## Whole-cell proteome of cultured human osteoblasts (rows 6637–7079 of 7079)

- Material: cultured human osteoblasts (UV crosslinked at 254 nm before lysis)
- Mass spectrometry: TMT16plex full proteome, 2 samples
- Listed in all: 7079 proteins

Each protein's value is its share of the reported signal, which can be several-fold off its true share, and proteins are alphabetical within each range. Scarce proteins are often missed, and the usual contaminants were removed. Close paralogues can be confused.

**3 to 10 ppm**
PCNA-associated factor (A0A0U1RQM0); 1-acylglycerol-3-phosphate O-acyltransferase ABHD5 (ABHD5); Acyl-CoA dehydrogenase family member 10 (ACAD10); Arf-GAP with coiled-coil, ANK repeat and PH domain-containing protein 3 (ACAP3); Androglobin (ADGB); Angiogenic factor with G patch and FHA domains 1 (AGGF1); Androgen-induced gene 1 protein (AIG1); Akirin-2 (AKIRIN2); DNA oxidative demethylase ALKBH2 (ALKBH2).
tRNA (carboxymethyluridine(34)-5-O)-methyltransferase ALKBH8 (ALKBH8); Amphoterin-induced protein 2 (AMIGO2); Nuclear protein AMMECR1 (AMMECR1); Angiopoietin-related protein 4 (ANGPTL4); Ankyrin repeat domain-containing protein 26 (ANKRD26); Apoptosis-resistant E3 ubiquitin protein ligase 1 (AREL1); Rho GTPase-activating protein 23 (ARHGAP23); Rho GTPase-activating protein 42 (ARHGAP42); AT-rich interactive domain-containing protein 4A (ARID4A).
Beta-arrestin-1 (ARRB1); Ankyrin repeat and SOCS box protein 1 (ASB1); Abnormal spindle-like microcephaly-associated protein (ASPM); Arginyl-tRNA--protein transferase 1 (ATE1); Cyclic AMP-dependent transcription factor ATF-2 (ATF2); Acid trehalase-like protein 1 (ATHL1); Phospholipid-transporting ATPase (ATP11A); Ataxin-7-like protein 3B (ATXN7L3B); B-cell CLL/lymphoma 9 protein (BCL9).
Transcription factor TFIIIB component B'' homolog (BDP1); Carbonic anhydrase 14 (CA14); Carbonic anhydrase 5B, mitochondrial (CA5B); Caspase activity and apoptosis inhibitor 1 (CAAP1); CASP8-associated protein 2 (CASP8AP2); Coiled-coil domain-containing protein 28A (CCDC28A); Coiled-coil domain-containing protein 85C (CCDC85C); Coiled-coil domain-containing protein 97 (CCDC97); Cyclin-L2 (CCNL2).
Cyclin-T2 (CCNT2); Serine-rich coiled-coil domain-containing protein 2 (CCSER2); Sialomucin core protein 24 (CD164); CD58 antigen, (Lymphocyte function-associated antigen 3), isoform CRA_c (CD58); M-phase inducer phosphatase 3 (CDC25C); Anaphase-promoting complex subunit CDC26 (CDC26); CDC42 small effector protein 2 (CDC42SE2); Cell division cycle 7-related protein kinase (CDC7); Cyclin-dependent kinase 8 (CDK8).
Cyclin-dependent kinase inhibitor 1B (CDKN1B); Centrin-3 (CETN3); Cyclin-dependent kinases regulatory subunit 2 (CKS2); Calmegin (CLGN); Circadian locomoter output cycles protein kaput (CLOCK); Connector enhancer of kinase suppressor of ras 3 (CNKSR3); CCR4-NOT transcription complex subunit 6 (CNOT6); Collagen alpha-1(IX) chain (COL9A1); Cyclic AMP-responsive element-binding protein 3-like protein 1 (CREB3L1).
Protein disulfide isomerase CRELD1 (CRELD1); Carboxy-terminal domain RNA polymerase II polypeptide A small phosphatase 2 (CTDSP2); Cytoplasmic tRNA 2-thiolation protein 1 (CTU1); Probable ATP-dependent RNA helicase DDX60 (DDX60); Deoxyguanosine kinase, mitochondrial (DGUOK); Protein dispatched homolog 3 (DISP3); DnaJ homolog subfamily B member 5 (DNAJB5); DNA (cytosine-5)-methyltransferase 3B (DNMT3B); Diphthine methyltransferase (DPH7).
Denticleless protein homolog (DTL); Dystrobrevin alpha (DTNA); ELL-associated factor 1 (EAF1); Eukaryotic translation initiation factor 2-alpha kinase 3 (EIF2AK3); Elongator complex protein 5 (ELP5); Mitochondrial enolase superfamily member 1 (ENOSF1); Protein FAM134C (FAM134C); Soluble lamin-associated protein of 75 kDa (FAM169A); Protein FAM76A (FAM76A).
Protein FAM98C (FAM98C); F-box/LRR-repeat protein 8 (FBXL8); LisH domain-containing protein FOPNL (FOPNL); FOS-like antigen 1 isoform 2 (FOSL1); Forkhead box protein C2 (FOXC2); Frataxin, mitochondrial (FXN); Neutral alpha-glucosidase C (GANC); GAS2-like protein 1 (GAS2L1); GAS2-like protein 3 (GAS2L3).
Glycosyltransferase 8 domain-containing protein 2 (GLT8D2); Guanine nucleotide-binding protein G(o) subunit alpha (GNAO1); G patch domain-containing protein 2 (GPATCH2); G-protein-signaling modulator 2 (GPSM2); Glutathione S-transferase C-terminal domain-containing protein (GSTCD); Haloacid dehalogenase-like hydrolase domain-containing protein 3 (HDHD3); Transcription factor HIVEP2 (HIVEP2); Serine protease HTRA3 (HTRA3); Inositol monophosphatase 2 (IMPA2).
INO80 complex subunit C (INO80C); Type II inositol 3,4-bisphosphate 4-phosphatase (INPP4B); Inositol-pentakisphosphate 2-kinase (IPPK); IQ motif and SEC7 domain-containing protein 2 (IQSEC2); Inositol 1,4,5-trisphosphate receptor-interacting protein-like 2 (ITPRIPL2); Junctophilin-1 (JPH1); KAT8 regulatory NSL complex subunit 1 (KANSL1); KH homology domain-containing protein 4 (KHDC4); KIAA0100, isoform CRA_a (KIAA0100).
Krueppel-like factor 13 (KLF13); Krueppel-like factor 4 (KLF4); Kelch-like protein 11 (KLHL11); Lethal(3)malignant brain tumor-like protein 2 (L3MBTL2); Ligand-dependent corepressor (LCOR); LIM domain kinase 1 (LIMK1); Limb region 1 protein homolog (LMBR1); Serine/threonine-protein kinase LMTK2 (LMTK2); Low-density lipoprotein receptor-related protein 12 (LRP12).
Acyl-protein thioesterase 2 (LYPLA2); Melanoma-associated antigen D4 (MAGED4); Mitochondrial assembly of ribosomal large subunit protein 1 (MALSU1); Mitogen-activated protein kinase kinase kinase 5 (MAP3K5); Mitogen-activated protein kinase kinase kinase kinase 3 (MAP4K3); Mitogen-activated protein kinase (MAPK12); Methionine--tRNA ligase, mitochondrial (MARS2); Mediator of RNA polymerase II transcription subunit 31 (MED31); Myocyte-specific enhancer factor 2C (MEF2C).
Multiple epidermal growth factor-like domains protein 8 (MEGF8); Protein-lysine N-methyltransferase METTL10 (METTL10); Molybdate-anion transporter (MFSD5); MHC class I polypeptide-related sequence A (MICA); Target of rapamycin complex subunit LST8 (MLST8); Methylmalonic aciduria type A protein, mitochondrial (MMAA); Methylmalonic aciduria and homocystinuria type D protein, mitochondrial (MMADHC); Mortality factor 4-like protein 2 (MORF4L2); MRG/MORF4L-binding protein (MRGBP).
rRNA methyltransferase 2, mitochondrial (MRM2); Maestro heat-like repeat-containing protein family member 1 (MROH1); Large ribosomal subunit protein mL50 (MRPL50); Large ribosomal subunit protein mL52 (MRPL52); Magnesium transporter MRS2 homolog, mitochondrial (MRS2); Myb/SANT-like DNA-binding domain-containing protein 4 (MSANTD4); Myotubularin related protein 3, isoform CRA_e (MTMR3); PWWP domain-containing protein MUM1 (MUM1); Myc proto-oncogene protein (MYC).
N-alpha-acetyltransferase 40 (NAA40); Nuclear prelamin A recognition factor (NARF); Protein NDRG2 (NDRG2); Nuclear envelope integral membrane protein 1 (NEMP1); Nodal modulator 1 (NOMO1); Protein NPAT (NPAT); Probable aminopeptidase NPEPL1 (NPEPL1); Origin recognition complex subunit 1 (ORC1); Proton-activated chloride channel (PACC1).
Paralemmin-1 (PALM); Inactive serine protease PAMR1 (PAMR1); InaD-like protein (PATJ); PDZ domain-containing protein 11 (PDZD11); Retrotransposon-derived protein PEG10 (PEG10); PHD finger protein 12 (PHF12); Pleckstrin homology-like domain family A member 2 (PHLDA2); Phosphoethanolamine/phosphocholine phosphatase (PHOSPHO1); E3 SUMO-protein ligase PIAS2 (PIAS2).
E3 SUMO-protein ligase PIAS4 (PIAS4); PIH1 domain-containing protein 1 (PIH1D1); Pituitary homeobox 1 (PITX1); Arginine/serine-rich protein PNISR (PNISR); Probable thioesterase PNKD (PNKD); Centrosomal protein POC5 (POC5); DNA polymerase lambda (POLL); Protein O-mannose kinase (POMK); Protein phosphatase 1 regulatory subunit 3D (PPP1R3D).
PR domain zinc finger protein 10 (PRDM10); Protein arginine N-methyltransferase 6 (PRMT6); Peroxiredoxin-like 2A (PRXL2A); Proteasome assembly chaperone 4 (PSMG4); Proline/serine-rich coiled-coil protein 1 (PSRC1); Coiled-coil domain-containing protein R3HCC1L (R3HCC1L); R3H domain-containing protein 1 (R3HDM1); DNA repair protein RAD51 homolog 3 (RAD51C); Retinoblastoma-like protein 2 (RBL2).
RNA-binding protein 41 (RBM41); Roquin-2 (RC3H2); DNA-binding protein RFX7 (RFX7); Synembryn-B (RIC8B); RILP-like protein 2 (RILPL2); RAB7A-interacting MON1-CCZ1 complex subunit 1 (RIMOC1); Zinc finger protein Rlf (RLF); E3 ubiquitin-protein ligase RNF138 (RNF138); E3 ubiquitin-protein ligase RNF170 (RNF170).
E3 ubiquitin-protein ligase RNF4 (RNF4); E3 ubiquitin-protein ligase RNFT1 (RNFT1); Retinitis pigmentosa 9 protein (RP9); Ras-responsive element-binding protein 1 (RREB1); Radical S-adenosyl methionine domain-containing protein 1, mitochondrial (RSAD1); Serine/Arginine-related protein 53 (RSRC1); Retinoic acid receptor RXR-beta (RXRB); S100P-binding protein (S100PBP); Sarcoma antigen 1 (SAGE1).
Suppressor APC domain-containing protein 2 (SAPCD2); Sterile alpha and TIR motif-containing protein 1 (SARM1); Stearoyl-CoA desaturase 5 (SCD5); Schwannomin-interacting protein 1 (SCHIP1); Polycomb protein SCMH1 (SCMH1); Sodium channel modifier 1 (SCNM1); Succinate dehydrogenase assembly factor 3, mitochondrial (SDHAF3); Serine incorporator 1 (SERINC1); SAGA-associated factor 29 (SGF29).
SH3 domain-binding protein 5 (SH3BP5); Spindle and kinetochore-associated protein 2 (SKA2); Ski oncogene (SKI); Zinc transporter ZIP1 (SLC39A1); Sodium/hydrogen exchanger 6 (SLC9A6); SPARC-related modular calcium-binding protein 1 (SMOC1); Acid sphingomyelinase-like phosphodiesterase 3b (SMPDL3B); SNF-related serine/threonine-protein kinase (SNRK); Testican-1 (SPOCK1).
SUN domain-containing ossification factor (SUCO); SURF1-like protein (SURF1); Surfeit locus protein 2 (SURF2); Transcriptional adapter 1 (TADA1); Transcription initiation factor TFIID subunit 4B (TAF4B); Transcription elongation factor A protein 3 (TCEA3); Transcription factor E2-alpha (TCF3); Testis development-related protein (TDRP); Telomerase protein component 1 (TEP1).
Thrombomodulin (THBD); Tigger transposable element-derived protein 2 (TIGD2); Transmembrane 7 superfamily member 3 (TM7SF3); Transmembrane protein 131-like (TMEM131L); Transmembrane protein 168 (TMEM168); Trinucleotide repeat-containing gene 18 protein (TNRC18); Cellular tumor antigen p53 (TP53); Tubulin polyglutamylase complex subunit 2 (TPGS2); Multifunctional methyltransferase subunit TRM112-like protein (TRMT112).
tRNA (adenine(58)-N(1))-methyltransferase, mitochondrial (TRMT61B); tRNA-splicing endonuclease subunit Sen54 (TSEN54); Tetraspanin-15 (TSPAN15); Tetratricopeptide repeat protein 12 (TTC12); Twisted gastrulation protein homolog 1 (TWSG1); Ubiquitin carboxyl-terminal hydrolase 30 (USP30); Vezatin (VEZT); Serine/threonine-protein kinase WNK2 (WNK2); Xylosyltransferase 1 (XYLT1).
Xylosyltransferase 2 (XYLT2); Protein yippee-like 5 (YPEL5); YY1-associated protein 1 (YY1AP1); Zinc finger BED domain-containing protein 5 (ZBED5); Zinc finger and BTB domain-containing protein 10 (ZBTB10); AN1-type zinc finger protein 5 (ZFAND5); Zinc finger protein with KRAB and SCAN domains 8 (ZKSCAN8); Zinc finger protein 22 (ZNF22); Zinc finger protein 414 (ZNF414).
Zinc finger protein 593 (ZNF593); Zinc finger protein 655 (ZNF655); Zinc finger protein 7 (ZNF7); Zinc finger protein 770 (ZNF770); Zinc finger protein 830 (ZNF830); Zinc finger HIT domain-containing protein 3 (ZNHIT3); Zinc finger and SCAN domain-containing protein 18 (ZSCAN18).

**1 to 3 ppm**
ATP-binding cassette sub-family C member 5 (ABCC5); Protein ABHD18 (ABHD18); A-kinase-interacting protein 1 (AKIP1); Activating molecule in BECN1-regulated autophagy protein 1 (AMBRA1); AMP deaminase 3 (AMPD3); Ankyrin repeat domain-containing protein 46 (ANKRD46); AP-4 complex subunit sigma-1 (AP4S1); DNA-(apurinic or apyrimidinic site) endonuclease 2 (APEX2); DNA dC->dU-editing enzyme APOBEC-3D (APOBEC3D); Arginase-2, mitochondrial (ARG2); ADP-ribosylation factor-like protein 6-interacting protein 4 (ARL6IP4); Alpha-tubulin N-acetyltransferase 1 (ATAT1).
Cyclic AMP-dependent transcription factor ATF-1 (ATF1); Autism susceptibility gene 2 protein (AUTS2); BAR/IMD domain-containing adapter protein 2-like 2 (BAIAP2L2); BCL-6 corepressor (BCOR); Breast cancer metastasis-suppressor 1 (BRMS1); Peregrin (BRPF1); Capping protein, Arp2/3 and myosin-I linker protein 2 (CARMIL2); Cas scaffolding protein family member 4 (CASS4); Collagen and calcium-binding EGF domain-containing protein 1 (CCBE1); Coiled-coil domain-containing protein 174 (CCDC174); CD99 antigen-like protein 2 (CD99L2); Cell division cycle-associated protein 3 (CDCA3).
CUGBP Elav-like family member 5 (CELF5); Centrosomal protein of 63 kDa (CEP63); Charged multivesicular body protein 4c (CHMP4C); Clusterin associated protein 1, isoform CRA_a (CLUAP1); C-Maf-inducing protein (CMIP); Cochlin (COCH); E3 ubiquitin-protein ligase COP1 (COP1); Cytochrome b5 reductase 4 (CYB5R4); Death-associated protein kinase 1 (DAPK1); DDB1- and CUL4-associated factor 10 (DCAF10); Probable ATP-dependent RNA helicase DDX59 (DDX59); DNA fragmentation factor subunit beta (DFFB).
Zinc finger protein DPF3 (DPF3); ER degradation-enhancing alpha-mannosidase-like protein 1 (EDEM1); Cytosolic endo-beta-N-acetylglucosaminidase (ENGASE); Enhancer of polycomb homolog 1 (EPC1); Protein FAM193A (FAM193A); Extracellular serine/threonine protein kinase FAM20C (FAM20C); Protein FAM216A (FAM216A); Fanconi anemia group A protein (FANCA); Fanconi anemia group B protein (FANCB); F-box/LRR-repeat protein 12 (FBXL12); Friend leukemia integration 1 transcription factor (FLI1); Forkhead box protein C1 (FOXC1).
Fizzy-related protein homolog (FZR1); Glutaredoxin-related protein 5, mitochondrial (GLRX5); GEM-interacting protein (GMIP); Glycerol-3-phosphate acyltransferase 1, mitochondrial (GPAM); Integral membrane protein GPR180 (GPR180); Genetic suppressor element 1 (GSE1); CRAL-TRIO domain-containing protein (H7C417); HAUS augmin-like complex subunit 7 (HAUS7); Homocysteine-responsive endoplasmic reticulum-resident ubiquitin-like domain member 1 protein (HERPUD1); Homeobox protein Hox-C4 (HOXC4); Homologous recombination OB-fold protein (HROB); Heat shock protein beta-6 (HSPB6).
Voltage-gated hydrogen channel 1 (HVCN1); Intraflagellar transport protein 57 homolog (IFT57); Interleukin-17 receptor A (IL17RA); Insulin receptor (INSR); KATNB1-like protein 1 (KATNBL1); Voltage-gated potassium channel subunit beta-2 (KCNAB2); BTB/POZ domain-containing protein KCTD9 (KCTD9); Lysine-specific demethylase 4B (KDM4B); Krueppel-like factor 12 (KLF12); Krueppel-like factor 16 (KLF16); Kelch-like protein 26 (KLHL26); Histone-lysine N-methyltransferase KMT5B (KMT5B).
Lysyl oxidase homolog 3 (LOXL3); Phosphatidate phosphatase LPIN3 (LPIN3); Low-density lipoprotein receptor-related protein 4 (LRP4); Latent-transforming growth factor beta-binding protein 3 (LTBP3); E3 ubiquitin-protein ligase MARCHF7 (MARCHF7); MDS1 and EVI1 complex locus protein EVI1 (MECOM); Mediator of RNA polymerase II transcription subunit 30 (MED30); Protein N-lysine methyltransferase METTL21A (METTL21A); tRNA N(3)-cytidine methyltransferase METTL2A (METTL2A); RNA-binding protein MEX3A (MEX3A); Protein AF-10 (MLLT10); Protein AF-9 (MLLT3).
MAGUK p55 subfamily member 7 (MPP7); MSL complex subunit 3 (MSL3); Crossover junction endonuclease MUS81 (MUS81); SOSS complex subunit B2 (NABP1); SOSS complex subunit B1 (NABP2); Neurobeachin (NBEA); Serine/threonine-protein kinase Nek4 (NEK4); Nuclear factor 1 (NFIB); Carboxyl-terminal PDZ ligand of neuronal nitric oxide synthase protein (NOS1AP); Nitrogen permease regulator 3-like protein (NPRL3); Nuclear receptor subfamily 2 group C member 1 (NR2C1); Pro-neuregulin-1, membrane-bound isoform (NRG1).
ATPase PAAT (PAAT); Paladin (PALD1); Poly(A) polymerase gamma (PAPOLG); POZ-, AT hook-, and zinc finger-containing protein 1 (PATZ1); 6-phosphofructo-2-kinase/fructose-2,6-bisphosphatase 4 (PFKFB4); Phosphatidylinositol 4,5-bisphosphate 3-kinase catalytic subunit delta isoform (PIK3CD); Serine/threonine-protein kinase N3 (PKN3); Pleckstrin homology domain-containing family J member 1 (PLEKHJ1); Protein phosphatase 1 regulatory subunit 14B (PPP1R14B); PR domain zinc finger protein 15 (PRDM15); PRELI domain-containing protein 1, mitochondrial (PRELID1); Prothymosin alpha (PTMA).
Pygopus homolog 2 (PYGO2); R3H domain-containing protein 2 (R3HDM2); DNA repair and recombination protein RAD54B (RAD54B); Helicase ARIP4 (RAD54L2); Cell cycle checkpoint control protein RAD9A (RAD9A); Ras GTPase-activating protein 4B (RASA4B); RNA-binding protein 4B (RBM4B); RAB6A-GEF complex partner protein 2 (RGP1); Arginine/serine-rich coiled-coil protein 2 (RSRC2); Selenocysteine insertion sequence-binding protein 2 (SECISBP2); Protein sel-1 homolog 3 (SEL1L3); Sentrin-specific protease 5 (SENP5).
O-phosphoseryl-tRNA(Sec) selenium transferase (SEPSECS); Serine/threonine-protein kinase Sgk3 (SGK3); SH2B adapter protein 1 (SH2B1); Mothers against decapentaplegic homolog 1 (SMAD1); Transcription factor SOX-13 (SOX13); Transcription factor SOX-4 (SOX4); Transcription factor Sp1 (SP1); Sprouty-related, EVH1 domain-containing protein 2 (SPRED2); Protein sprouty homolog 2 (SPRY2); Single-stranded DNA-binding protein 4 (SSBP4); Sulfatase-modifying factor 1 (SUMF1); Transcription initiation factor TFIID subunit 10 (TAF10).
Transcription factor 4 (TCF4); Rho guanine nucleotide exchange factor TIAM1 (TIAM1); Poly [ADP-ribose] polymerase (TNKS); Trinucleotide repeat-containing gene 6C protein (TNRC6C); TOX high mobility group box family member 2 (TOX2); E3 ubiquitin-protein ligase TTC3 (TTC3); Tumor suppressor candidate gene 1 protein (TUSC1); Ubiquinol-cytochrome c reductase complex assembly factor 4 (UQCC4); Ubiquitin carboxyl-terminal hydrolase 54 (USP54); UV-stimulated scaffold protein A (UVSSA); Protein KIBRA (WWC1); DNA repair protein-complementing XP-A cells (XPA).
Transcriptional regulator Kaiso (ZBTB33); Endoribonuclease ZC3H12A (ZC3H12A); Zinc finger CCHC domain-containing protein 7 (ZCCHC7); Palmitoyltransferase ZDHHC18 (ZDHHC18); Zinc finger MIZ domain-containing protein 2 (ZMIZ2); Zinc finger protein 16 (ZNF16); Zinc finger protein 184 (ZNF184); Zinc finger protein 280D (ZNF280D); Zinc finger protein 3 (ZNF3); Zinc finger protein 302 (ZNF302); Zinc finger protein 48 (ZNF48); Zinc finger protein 561 (ZNF561).

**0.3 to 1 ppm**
A disintegrin and metalloproteinase with thrombospondin motifs 12 (ADAMTS12); Ankyrin repeat domain-containing protein 12 (ANKRD12); ADP-ribosylation factor-like protein 13B (ARL13B); Axin-1 (AXIN1); CBY1-interacting BAR domain-containing protein 1 (CIBAR1); Discs, large homolog 3 (Neuroendocrine-dlg, Drosophila), isoform CRA_b (DLG3); Homeobox protein DLX-6 (DLX6); Ethanolaminephosphotransferase 1 (EPT1); Glutamate-rich protein 1 (ERICH1).
Steroid hormone receptor ERR1 (ESRRA); FAST kinase domain-containing protein 3, mitochondrial (FASTKD3); FERM and PDZ domain-containing protein 3 (FRMPD3); GTPase IMAP family member 4 (GIMAP4); Transcriptional activator GLI3 (GLI3); Protein Jade-3 (JADE3); Histone acetyltransferase (KAT5); MBT domain-containing protein 1 (MBTD1); MORF4 family-associated protein 1 (MRFAP1).
Mitochondrial ribosome-associated GTPase 2 (MTG2); NADPH-dependent diflavin oxidoreductase 1 (NDOR1); Histone-lysine N-methyltransferase, H3 lysine-36 specific (NSD1); Apoptosis-stimulating of p53 protein 1 (PPP1R13B); Proline-rich protein 3 (PRR3); Protein tyrosine phosphatase domain-containing protein 1 (PTPDC1); Retinol binding protein 1, cellular (RBP1); E3 ubiquitin-protein ligase SHPRH (SHPRH); Zinc transporter SLC39A7 (SLC39A7).
TBC1 domain family member 8 (TBC1D8); Tubulin polyglutamylase TTLL4 (TTLL4); Endoribonuclease YbeY (YBEY); Zinc finger and BTB domain-containing protein 24 (ZBTB24); Zinc finger protein 516 (ZNF516); Zinc finger protein 605 (ZNF605); Zinc finger protein 827 (ZNF827); Zinc finger-containing ubiquitin peptidase 1 (ZUP1); Zinc finger protein ZXDC (ZXDC).

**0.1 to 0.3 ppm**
Zinc finger protein 444 (ZNF444).